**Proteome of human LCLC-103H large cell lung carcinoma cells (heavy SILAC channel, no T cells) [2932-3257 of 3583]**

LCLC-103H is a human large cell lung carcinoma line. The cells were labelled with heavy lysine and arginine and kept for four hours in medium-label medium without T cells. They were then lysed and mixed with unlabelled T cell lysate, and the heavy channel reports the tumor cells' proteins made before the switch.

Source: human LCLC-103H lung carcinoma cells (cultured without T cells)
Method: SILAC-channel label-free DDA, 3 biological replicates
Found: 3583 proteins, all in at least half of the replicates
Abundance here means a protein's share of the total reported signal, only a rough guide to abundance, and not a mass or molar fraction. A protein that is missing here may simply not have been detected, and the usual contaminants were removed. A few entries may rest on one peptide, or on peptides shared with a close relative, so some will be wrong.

| gene | share (ppm) | seen in |
| --- | --- | --- |
| ABCF3 | 7 | 3/3 |
| SERPINE1 | 7 | 2/3 |
| PPP3R1 | 7 | 2/3 |
| PNKP | 7 | 3/3 |
| AFG2A | 7 | 3/3 |
| EXD2 | 7 | 3/3 |
| RAB27A | 7 | 3/3 |
| TMEM263 | 7 | 3/3 |
| MTIF2 | 7 | 2/3 |
| MRPL15 | 6.9 | 2/3 |
| FILIP1L | 6.9 | 3/3 |
| APOO | 6.9 | 2/3 |
| CUX1 | 6.9 | 3/3 |
| TOE1 | 6.9 | 3/3 |
| PRCC | 6.9 | 3/3 |
| PRPF38B | 6.9 | 3/3 |
| MRPS18A | 6.9 | 3/3 |
| TMA7B/TMA7 | 6.9 | 2/3 |
| MICOS13 | 6.9 | 3/3 |
| MMP24OS | 6.9 | 2/3 |
| NDE1 | 6.8 | 3/3 |
| MRPL24 | 6.8 | 3/3 |
| ZNF318 | 6.8 | 3/3 |
| CCDC22 | 6.8 | 3/3 |
| NAA38 | 6.8 | 3/3 |
| ATP5MF | 6.8 | 2/3 |
| PPIL3 | 6.8 | 2/3 |
| CPSF3 | 6.7 | 3/3 |
| SLC39A7 | 6.7 | 2/3 |
| RBM28 | 6.7 | 2/3 |
| MTA2 | 6.7 | 2/3 |
| DNAJC21 | 6.7 | 3/3 |
| ELP1 | 6.7 | 2/3 |
| UTP3 | 6.7 | 2/3 |
| ARHGEF7 | 6.6 | 3/3 |
| HAGH | 6.6 | 2/3 |
| GTF2H5 | 6.6 | 3/3 |
| PDS5B | 6.6 | 3/3 |
| PDE12 | 6.6 | 3/3 |
| MRGBP | 6.6 | 3/3 |
| PPA2 | 6.6 | 3/3 |
| WASHC5 | 6.6 | 3/3 |
| TIMMDC1 | 6.6 | 3/3 |
| NOP53 | 6.6 | 3/3 |
| TMEM70 | 6.6 | 2/3 |
| RABGGTA | 6.5 | 3/3 |
| FDX1 | 6.5 | 3/3 |
| NOL9 | 6.5 | 3/3 |
| TMEM167A | 6.5 | 3/3 |
| NDUFB2 | 6.5 | 2/3 |
| MTOR | 6.5 | 3/3 |
| MRC2 | 6.5 | 3/3 |
| HSPE1-MOB4 | 6.5 | 2/3 |
| WDR82 | 6.4 | 3/3 |
| ROMO1 | 6.4 | 2/3 |
| GNG10 | 6.4 | 3/3 |
| MED22 | 6.4 | 3/3 |
| YTHDF2 | 6.4 | 3/3 |
| MSH3 | 6.4 | 3/3 |
| RSL24D1 | 6.4 | 3/3 |
| BCAT1 | 6.4 | 2/3 |
| MRI1 | 6.4 | 3/3 |
| TDRKH | 6.3 | 3/3 |
| ATP6AP1 | 6.3 | 3/3 |
| NGDN | 6.3 | 3/3 |
| NHLRC2 | 6.3 | 3/3 |
| QRICH1 | 6.3 | 3/3 |
| A0A096LPI6 | 6.3 | 3/3 |
| CASP7 | 6.2 | 3/3 |
| CHMP1B | 6.2 | 2/3 |
| PANX1 | 6.2 | 3/3 |
| MRPL10 | 6.2 | 3/3 |
| SPG11 | 6.2 | 2/3 |
| PITRM1 | 6.2 | 3/3 |
| ENTR1 | 6.2 | 3/3 |
| SPG21 | 6.2 | 2/3 |
| MMGT1 | 6.2 | 3/3 |
| GEMIN6 | 6.2 | 3/3 |
| TOMM5 | 6.2 | 3/3 |
| POLR2L | 6.1 | 3/3 |
| SLC39A10 | 6.1 | 3/3 |
| YES1 | 6.1 | 3/3 |
| HSPA13 | 6.1 | 3/3 |
| GHITM | 6.1 | 3/3 |
| ATG16L1 | 6.1 | 3/3 |
| CSTF2T | 6.1 | 3/3 |
| RAB11FIP5 | 6 | 2/3 |
| SCAF1 | 6 | 3/3 |
| IFI16 | 6 | 3/3 |
| TOLLIP | 6 | 3/3 |
| TMEM258 | 6 | 2/3 |
| CASK | 6 | 3/3 |
| TMEM30A | 6 | 2/3 |
| EXOSC5 | 6 | 2/3 |
| ARFGEF1 | 6 | 3/3 |
| EXOC5 | 5.9 | 3/3 |
| PPP2CB | 5.9 | 3/3 |
| CD99L2 | 5.9 | 2/3 |
| UBE2F | 5.9 | 2/3 |
| POMP | 5.9 | 3/3 |
| ARFGAP2 | 5.9 | 3/3 |
| COL5A1 | 5.8 | 3/3 |
| IMP3 | 5.8 | 2/3 |
| SRGAP2 | 5.8 | 3/3 |
| KCT2 | 5.8 | 2/3 |
| OVCA2 | 5.8 | 3/3 |
| NIPBL | 5.8 | 3/3 |
| TOMM20 | 5.8 | 3/3 |
| TAB1 | 5.8 | 3/3 |
| UBE4B | 5.8 | 3/3 |
| FOLR1 | 5.8 | 2/3 |
| RAB3A | 5.7 | 2/3 |
| COMMD4 | 5.7 | 3/3 |
| ZNF638 | 5.7 | 3/3 |
| C5orf24 | 5.7 | 2/3 |
| SAFB2 | 5.7 | 3/3 |
| PSME4 | 5.7 | 3/3 |
| GRAMD2B | 5.7 | 2/3 |
| HLA-F | 5.7 | 3/3 |
| NUMB | 5.7 | 2/3 |
| CHCHD7 | 5.7 | 3/3 |
| PLAA | 5.7 | 3/3 |
| PIK3C3 | 5.7 | 3/3 |
| HINT3 | 5.7 | 2/3 |
| SLC4A7 | 5.7 | 3/3 |
| CENPV | 5.7 | 2/3 |
| STX3 | 5.6 | 3/3 |
| TRIP4 | 5.6 | 3/3 |
| SYVN1 | 5.6 | 2/3 |
| CUL1 | 5.6 | 2/3 |
| MRPL27 | 5.6 | 2/3 |
| MRPL48 | 5.6 | 3/3 |
| CYB561D2 | 5.6 | 2/3 |
| ACADS | 5.6 | 3/3 |
| MDN1 | 5.6 | 2/3 |
| PDXDC1 | 5.5 | 2/3 |
| MED21 | 5.5 | 3/3 |
| SLC7A1 | 5.5 | 3/3 |
| PKN2 | 5.5 | 2/3 |
| XAB2 | 5.5 | 2/3 |
| GPN1 | 5.5 | 3/3 |
| PPHLN1 | 5.5 | 2/3 |
| CNOT9 | 5.5 | 3/3 |
| JCAD | 5.4 | 2/3 |
| SPRYD4 | 5.4 | 3/3 |
| NAA25 | 5.4 | 3/3 |
| RRP8 | 5.4 | 3/3 |
| SNRNP27 | 5.4 | 2/3 |
| COIL | 5.4 | 3/3 |
| VKORC1 | 5.4 | 2/3 |
| SACM1L | 5.4 | 2/3 |
| MMS19 | 5.4 | 3/3 |
| PM20D2 | 5.4 | 3/3 |
| BZW1 | 5.4 | 3/3 |
| GORASP1 | 5.4 | 3/3 |
| TTLL12 | 5.4 | 3/3 |
| ENPP1 | 5.4 | 3/3 |
| RAP1GDS1 | 5.4 | 2/3 |
| SNAP29 | 5.3 | 3/3 |
| SLC5A6 | 5.3 | 2/3 |
| OAS3 | 5.3 | 2/3 |
| NDUFAF3 | 5.3 | 3/3 |
| ZNF622 | 5.3 | 3/3 |
| FMNL2 | 5.3 | 3/3 |
| STRN4 | 5.3 | 2/3 |
| PRPF3 | 5.3 | 2/3 |
| FBXO22 | 5.2 | 3/3 |
| ADD3 | 5.2 | 3/3 |
| RNF25 | 5.2 | 3/3 |
| AAAS | 5.2 | 3/3 |
| HECTD1 | 5.2 | 3/3 |
| CRKL | 5.2 | 3/3 |
| MT-ND2 | 5.1 | 3/3 |
| IRF3 | 5.1 | 3/3 |
| MED10 | 5.1 | 3/3 |
| CCDC86 | 5.1 | 2/3 |
| ING1 | 5.1 | 3/3 |
| TWF2 | 5.1 | 2/3 |
| PRPF38A | 5 | 2/3 |
| BRCC3 | 5 | 3/3 |
| ANXA8 | 5 | 3/3 |
| POFUT2 | 5 | 2/3 |
| FBXO2 | 5 | 3/3 |
| MFSD10 | 5 | 3/3 |
| ORC2 | 5 | 3/3 |
| NDUFV3 | 5 | 2/3 |
| TIMM17B | 5 | 3/3 |
| MRPS33 | 5 | 3/3 |
| ADAM10 | 5 | 2/3 |
| DDX54 | 5 | 3/3 |
| SKIC2 | 5 | 2/3 |
| APBB1IP | 5 | 2/3 |
| DCBLD2 | 4.9 | 3/3 |
| RETSAT | 4.9 | 2/3 |
| ME3 | 4.9 | 3/3 |
| DCXR | 4.9 | 2/3 |
| MAX | 4.9 | 2/3 |
| MED29 | 4.9 | 3/3 |
| GSKIP | 4.9 | 3/3 |
| RBMS2 | 4.9 | 2/3 |
| EIF1B | 4.8 | 2/3 |
| ZW10 | 4.8 | 3/3 |
| NUP50 | 4.8 | 3/3 |
| FSTL1 | 4.8 | 3/3 |
| MRPS30 | 4.8 | 2/3 |
| GIT1 | 4.8 | 2/3 |
| ZC3HC1 | 4.8 | 2/3 |
| RNASEH2C | 4.8 | 3/3 |
| JUP | 4.8 | 3/3 |
| CCDC91 | 4.8 | 2/3 |
| SAP30 | 4.8 | 3/3 |
| MX1 | 4.7 | 3/3 |
| NIF3L1 | 4.7 | 2/3 |
| SIX4 | 4.7 | 2/3 |
| SVIP | 4.7 | 2/3 |
| YIPF2 | 4.7 | 2/3 |
| CRNKL1 | 4.6 | 2/3 |
| ROCK1 | 4.6 | 2/3 |
| CHMP2A | 4.6 | 2/3 |
| IDE | 4.6 | 3/3 |
| USF2 | 4.6 | 2/3 |
| PALM | 4.6 | 2/3 |
| XRCC1 | 4.6 | 3/3 |
| GOSR1 | 4.5 | 2/3 |
| METTL3 | 4.5 | 2/3 |
| POGLUT1 | 4.5 | 3/3 |
| CLIP2 | 4.5 | 2/3 |
| SPPL2A | 4.5 | 3/3 |
| CHCHD1 | 4.5 | 2/3 |
| SRSF4 | 4.5 | 2/3 |
| ACBD7 | 4.5 | 2/3 |
| CDC42BPB | 4.4 | 2/3 |
| MOSPD2 | 4.4 | 2/3 |
| CGAS | 4.4 | 3/3 |
| RBMXL1 | 4.4 | 3/3 |
| DERPC | 4.4 | 2/3 |
| ALDH3A2 | 4.4 | 3/3 |
| HMBS | 4.4 | 2/3 |
| FKBP7 | 4.4 | 2/3 |
| SCAF8 | 4.3 | 3/3 |
| PMVK | 4.3 | 2/3 |
| GINS2 | 4.3 | 2/3 |
| EXOSC1 | 4.3 | 2/3 |
| LBR | 4.3 | 2/3 |
| FCHSD1 | 4.2 | 3/3 |
| STK38 | 4.2 | 3/3 |
| TSR2 | 4.2 | 3/3 |
| CRAT | 4.2 | 3/3 |
| NFYB | 4.2 | 3/3 |
| SPART | 4.2 | 3/3 |
| DAPK3 | 4.2 | 3/3 |
| PCYT2 | 4.2 | 2/3 |
| GBP4 | 4.2 | 3/3 |
| UPF3B | 4.2 | 3/3 |
| GTF3C5 | 4.2 | 2/3 |
| ACOX3 | 4.2 | 2/3 |
| MED11 | 4.2 | 3/3 |
| CFAP298 | 4.2 | 2/3 |
| TSR1 | 4.1 | 3/3 |
| NFKB1 | 4.1 | 2/3 |
| KIFBP | 4.1 | 3/3 |
| POLR1B | 4.1 | 3/3 |
| MAPRE2 | 4.1 | 2/3 |
| TLE3 | 4.1 | 2/3 |
| MAIP1 | 4.1 | 3/3 |
| MED9 | 4.1 | 3/3 |
| SGF29 | 4.1 | 3/3 |
| GOLGA7 | 4.1 | 3/3 |
| ABCC1 | 4.1 | 2/3 |
| OXLD1 | 4 | 2/3 |
| HARS2 | 4 | 3/3 |
| PAPSS1 | 4 | 3/3 |
| CARM1 | 4 | 2/3 |
| DCPS | 4 | 2/3 |
| HABP4 | 4 | 3/3 |
| TTC9C | 4 | 2/3 |
| PSMG2 | 4 | 3/3 |
| AIFM2 | 4 | 2/3 |
| COMMD1 | 4 | 3/3 |
| SH3BP1/BARGIN | 4 | 3/3 |
| DHPS | 4 | 3/3 |
| GAA | 4 | 2/3 |
| AMIGO2 | 4 | 3/3 |
| OSBPL11 | 4 | 2/3 |
| OTUD5 | 3.9 | 3/3 |
| P3H4 | 3.9 | 2/3 |
| SMDT1 | 3.9 | 3/3 |
| YIPF6 | 3.9 | 2/3 |
| TVP23B | 3.9 | 3/3 |
| TOR1A | 3.9 | 2/3 |
| PARP4 | 3.9 | 2/3 |
| LCMT1 | 3.9 | 3/3 |
| NARS2 | 3.9 | 2/3 |
| C19orf25 | 3.9 | 3/3 |
| NFYC | 3.9 | 3/3 |
| TBC1D13 | 3.9 | 3/3 |
| RPP40 | 3.9 | 3/3 |
| YY1 | 3.8 | 3/3 |
| GSTZ1 | 3.8 | 2/3 |
| TAF9 | 3.8 | 3/3 |
| OXA1L | 3.8 | 2/3 |
| DMAC2L | 3.8 | 3/3 |
| MAP7D1 | 3.8 | 3/3 |
| THEM6 | 3.8 | 2/3 |
| DCTN6 | 3.8 | 2/3 |
| PRR36 | 3.8 | 3/3 |
| PPP1R8 | 3.8 | 2/3 |
| MT-ND1 | 3.8 | 2/3 |
| RTF1 | 3.8 | 2/3 |
| NTPCR | 3.7 | 3/3 |
| RDH14 | 3.7 | 2/3 |
| GTF3C1 | 3.7 | 2/3 |
| EHMT2 | 3.7 | 3/3 |
| URI1 | 3.7 | 3/3 |
| TNS3 | 3.7 | 2/3 |
| CC2D1A | 3.7 | 3/3 |
| FCHO2 | 3.7 | 2/3 |
| NOL8 | 3.7 | 2/3 |
| AARS2 | 3.7 | 3/3 |
| TNFRSF10B | 3.6 | 3/3 |
| PAPOLA | 3.6 | 3/3 |
| GIPC2 | 3.6 | 3/3 |
| ASB9 | 3.6 | 3/3 |
| KIAA1143 | 3.6 | 2/3 |
| NUDT2 | 3.6 | 3/3 |
| CDC42EP2 | 3.6 | 2/3 |